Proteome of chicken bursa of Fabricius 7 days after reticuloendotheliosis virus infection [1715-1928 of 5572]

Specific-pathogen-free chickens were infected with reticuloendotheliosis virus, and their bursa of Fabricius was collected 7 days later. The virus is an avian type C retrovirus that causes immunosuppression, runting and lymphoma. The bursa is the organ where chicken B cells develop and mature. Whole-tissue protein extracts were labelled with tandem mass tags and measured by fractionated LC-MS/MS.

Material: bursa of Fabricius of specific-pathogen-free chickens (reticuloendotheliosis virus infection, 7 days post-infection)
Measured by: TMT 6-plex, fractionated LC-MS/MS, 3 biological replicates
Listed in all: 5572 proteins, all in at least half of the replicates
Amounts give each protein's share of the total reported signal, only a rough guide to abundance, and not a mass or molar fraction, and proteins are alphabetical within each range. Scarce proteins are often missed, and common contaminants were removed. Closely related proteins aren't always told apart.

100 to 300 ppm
Aspartate beta-hydroxylase (A0A1D5NXV3); Acyl-CoA dehydrogenase medium chain(predicted) (A0A3Q2U150); ADF-H domain-containing protein (A0A3Q2U335); B30.2/SPRY domain-containing protein(predicted) (A0A3Q2U5U9); A2M_recep domain-containing protein (A0A3Q2U743); Methyl-CpG binding protein 2 (A0A3Q2UG80); Zinc finger CCCH-type containing 4(predicted) (A0A3Q3A8Z6); Chromosome 15 open reading frame 48 (A0A3Q3B289); Protein AATF (AATF).
ABR activator of RhoGEF and GTPase (ABR); Acetyl-CoA acyltransferase 1(predicted) (ACAA1); Adenosine deaminase (ADA); Activity dependent neuroprotector homeobox (ADNP); A-kinase anchoring protein 9(predicted) (AKAP9); Ankyrin repeat and FYVE domain containing 1 (ANKFY1); Aminopeptidase Ey (ANPEP); Annexin (ANXA4); Apolipoprotein H(predicted) (APOH).
Actin-related protein 2/3 complex subunit 3 (ARPC3); Asp-B-Hydro_N domain-containing protein (ASPH); Ubiquitin-like modifier-activating enzyme ATG7 (ATG7); Atlastin GTPase 2 (ATL2); Cation-transporting ATPase (ATP13A1); Bleomycin hydrolase (BLMH); BMP2 inducible kinase (BMP2K); Bromodomain containing 2(predicted) (BRD2); VPS35 endosomal protein sorting factor like (C14H16orf62).
SKICH domain-containing protein (CALCOCO2); Adenylyl cyclase-associated protein (CAP2); CDK5 regulatory subunit associated protein 3(predicted) (CDK5RAP3); Cyclin-dependent kinase (cdk6); CENP-C(predicted) (CENPC); Chromodomain helicase DNA binding protein 5 (CHD5); Intracellular protein(predicted) (CKAP2); Cap methyltransferase 1 (CMTR1); NOT2_3_5 domain-containing protein (CNOT2).
Collagen alpha-1(XIV) chain (COL14A1); Oxygen-dependent coproporphyrinogen-III oxidase, mitochondrial(predicted) (CPOX); Cleavage and polyadenylation specificity factor subunit 2 (CPSF2); Carnitine palmitoyltransferase I (CPT1A); small monomeric GTPase (cRac1A); LIM zinc-binding domain-containing protein (CRIP1); Fibronectin type-III domain-containing protein (CRLF3); Dihydrolipoamide acetyltransferase component of pyruvate dehydrogenase complex (DBT); UBA domain-containing protein(predicted) (DDI2).
ATP-dependent RNA helicase (DDX54); Dihydrofolate reductase (DHFR); Dehydrogenase/reductase 7 (DHRS7); DLG associated protein 5 (DLGAP5); Deoxyribonuclease II (DNASE2); Zinc finger ZZ-type and EF-hand domain containing 1 (E1BRV1); Enoyl-CoA hydratase domain containing 2 (ECHDC2); ELMO domain-containing protein (ELMO1); ER membrane protein complex subunit 7 (EMC7).
Epithelial cell adhesion molecule (EPCAM); ENTH domain-containing protein (EPN2); Endoplasmic reticulum lectin 1 (ERLEC1); MPN domain-containing protein (FAM175B); Nefa_Nip30_N domain-containing protein (FAM192A); Family with sequence similarity 49 member B (FAM49B); Protein FAM76A (FAM76A); Family with sequence similarity 76 member B (FAM76B); Protein FAM98A(predicted) (FAM98A).
Phenylalanine--tRNA ligase alpha subunit (FARSA); F-box only protein 6 (Fragment)(predicted) (FBXO44); Four and a half LIM domains 3 (FHL3); Peptidylprolyl isomerase (FKBP9); Alpha-(1,6)-fucosyltransferase (FUT8); Polypeptide N-acetylgalactosaminyltransferase (GALNT1); DJ-1_PfpI domain-containing protein(predicted) (GATD3A); Growth hormone inducible transmembrane protein(predicted) (GHITM); GDP-mannose 4,6-dehydratase (GMDS).
NTP_transferase domain-containing protein (GMPPB); G protein subunit beta 4 (GNB4); Glypican 4 (GPC4); Glucuronidase beta(predicted) (GUSB); Hypoxanthine-guanine phosphoribosyltransferase (HPRT1); Inositol-1-monophosphatase (IMPA1); Integrator complex subunit 11 (INTS11); Integrator complex subunit 3 (INTS3); VWFA domain-containing protein (ITGAD).
Inosine triphosphate pyrophosphatase (ITPA); Tyrosine-protein kinase (JAK1); RAB11 binding and LisH domain, coiled-coil and HEAT repeat containing (KIAA1468); Kinase D interacting substrate 220 (KIDINS220); Kinesin family member 21B (KIF21B); Kinesin-like protein (KIF5C); Histone-lysine N-methyltransferase (KMT2A); KRR1 small subunit processome component (KRR1); LEM domain containing 3 (LEMD3).
Leukocyte receptor cluster member 8 (LENG8); Legumain (LGMN); Protein phosphatase 1 regulatory subunit 10 (LOC100859302); Proteasome subunit beta (LOC107049719); Glutathione S-transferase (LOC107050492); Protein kinase C substrate 80K-H (LOC107050604); Ig-like domain-containing protein (LOC107051274); HEMCAM(predicted) (MCAM); Mediator of RNA polymerase II transcription subunit 1 (MED1).
Mediator of RNA polymerase II transcription subunit 17 (MED17); Homeobox domain-containing protein (MEIS1); Methylphosphate capping enzyme (MEPCE); O-6-methylguanine-DNA methyltransferase (MGMT); MMS19 homolog, cytosolic iron-sulfur assembly component (MMS19); Mitochondrial ribosomal protein L40 (MRPL40); Myotubularin 1 (MTM1); NCK associated protein 1 like(predicted) (NCKAP1L); BOS complex subunit NCLN (NCLN).
NADH dehydrogenase [ubiquinone] iron-sulfur protein 4, mitochondrial (NDUFS4); NADH:ubiquinone oxidoreductase subunit S6 (NDUFS6); Negative elongation factor complex member E (NELFE); N-myc and STAT interactor (NMI); GTPase NRas (NRAS); Cytosolic 5-nucleotidase 1b-like(predicted) (NT5C1B); 5-nucleotidase domain containing 1 (NT5DC1); Nucleoporin NUP188 (Fragment)(predicted) (NUP188); Nucleoporin p58/p45 (Fragment)(predicted) (NUP58).
Platelet-activating factor acetylhydrolase IB subunit alpha2 (PAFAH1B2); p21-activated protein kinase-interacting protein 1-like (PAK1IP1); Pax-5 protein (Pax-5); Phosphate cytidylyltransferase 1, choline, alpha (PCYT1A); PDGFA associated protein 1 (PDAP1); Phos_pyr_kin domain-containing protein (PDXK); Pescadillo homolog (PES1); Phosphatidylinositol 4,5-bisphosphate 3-kinase catalytic subunit (PIK3CD); Peptidyl-prolyl cis-trans isomerase (PIN4).
Phosphatidylinositol transfer protein alpha (PITPNA); Phospholipase A2 receptor 1(predicted) (PLA2R1); Phospholipid scramblase (PLSCR1); Peptidase, mitochondrial processing beta subunit(predicted) (PMPCB); PPFIA binding protein 1(predicted) (PPFIBP1); Serine/threonine-protein phosphatase (PPP1CA); Serine/threonine-protein phosphatase PP1-beta catalytic subunit (PPP1CB); FHA domain-containing protein (PPP1R8); Serine/threonine-protein phosphatase 4 regulatory subunit 2 (PPP4R2).
Phosphatidylinositol-3,4,5-trisphosphate dependent Rac exchange factor 1 (PREX1); Protein kinase C (PRKCA); Caveolae associated protein 2 (PRKCDBP); Serine/threonine-protein kinase (PRKD3); Ribose-phosphate pyrophosphokinase 2 (PRPS2); Proteasome subunit beta (PSMB3); 26S proteasome non-ATPase regulatory subunit 13 (PSMD13); Prostaglandin F2 receptor inhibitor (PTGFRN); Inactive tyrosine-protein kinase 7 (PTK7).
TRUD domain-containing protein (PUS7); Ras-related protein Rab-5B (RAB5B); RRM domain-containing protein (RBM3); RNA terminal phosphate cyclase like 1 (RCL1); Reversion-inducing cysteine-rich protein with Kazal motifs (RECK); Replication factor C subunit 2 (RFC2); Regucalcin (RGN); Tumor necrosis factor receptor-interacting protein-1(predicted) (RIPK1); RNA binding protein with serine rich domain 1 (RNPS1).
Ribosomal protein L37 (RPL37); 40S ribosomal protein S25 (RPS25); Ribosomal protein S6 kinase alpha-5 (RPS6KA5); Replication termination factor 2 (RTF2); SAP domain-containing protein (SARNP); Translocation protein SEC62 (SEC62); Selenophosphate synthetase 1(predicted) (SEPHS2L); Septin-2 (SEPTIN2); Serpin family B member 10 (SERPINB2).
Actin-histidine N-methyltransferase (SETD3); Splicing factor 3a subunit 3 (SF3A3); Sidoreflexin (SFXN1); Sarcoglycan delta (SGCD); MFS domain-containing protein (SLC16A1); Solute carrier family 25 member 1 (SLC25A1); Solute carrier family 25 member 12 (SLC25A12); Na(+)/H(+) exchange regulatory cofactor NHE-RF (SLC9A3R2); Pre-mRNA-splicing factor SLU7 (SLU7).
Small ArfGAP 1 (SMAP1); Synaptosomal-associated protein (SNAP23); Sorting nexin (SNX18); Superoxide dismutase 3 (SOD3); Transcription factor(predicted) (SP1); SERPIN domain-containing protein (SPIA1); SERPIN domain-containing protein (SPIA4); Signal recognition particle subunit SRP68 (SRP68); Suppressor of tumorigenicity 14 protein homolog (ST14).
Stabilin 1 (STAB1); SAM domain-containing protein (STIM1); t-SNARE coiled-coil homology domain-containing protein (STX7); Phospholipid phosphatase related 3(predicted) (SUGP1); Sad1 and UNC84 domain containing 2 (SUN2); TATA-box binding protein associated factor 6 (TAF6); Transcription factor 12 (TCF12); Timeless circadian regulator (TIMELESS); TOR signaling pathway regulator (TIPRL).
Transmembrane protein 263 (TMEM263); Tropomodulin 3(predicted) (TMOD3); Thymosin beta (TMSB15B); DNA topoisomerase (TOP3B); Tumor protein p53 binding protein 1 (TP53BP1); TAP binding protein (TPN); Trafficking protein particle complex 8 (TRAPPC8); Tetratricopeptide repeat domain 1 (TTC1); Gamma-tubulin complex component (TUBGCP3).
SUMO-conjugating enzyme UBC9 (UBE2I); UBIQUITIN_CONJUGAT_2 domain-containing protein (UBE2L3); Ubiquitin-protein ligase E3A (UBE3A); UBR-type domain-containing protein (UBR7); Ubiquitin fusion-degradation 1-like protein (Ufd1l); E3 UFM1-protein ligase 1 (UFL1); Cytochrome b-c1 complex subunit Rieske, mitochondrial (UQCRFS1); Ubiquitin specific peptidase 19 (USP19); U3 small nucleolar RNA-associated protein 15 homolog (UTP15).
Vacuolar protein sorting-associated protein 35 (VPS35); WD_REPEATS_REGION domain-containing protein (WDR36); Nuclear receptor binding SET domain protein 2(predicted) (WHSC1); WNK lysine deficient protein kinase 1 (WNK1); YTH N6-methyladenosine RNA binding protein 2 (YTHDF2); Zinc binding alcohol dehydrogenase domain containing 2 (ZADH2); Zinc finger protein 143 (ZNF143).